PTGR1 (Prostaglandin reductase 1) in Oryctolagus cuniculus

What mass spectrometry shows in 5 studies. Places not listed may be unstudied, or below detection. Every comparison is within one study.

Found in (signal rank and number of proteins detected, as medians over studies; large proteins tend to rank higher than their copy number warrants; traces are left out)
liver (Oryctolagus cuniculus with Rabbit haemorrhagic disease virus) [no. 110 of 1200 (1 study)]
liver [no. 94 of 800 (3 studies, 48 to 170)]
adipose-derived mesenchymal stem cells [no. 580 of 1800 (1 study)]
heart left ventricle [no. 2800 of 4300 (1 study)]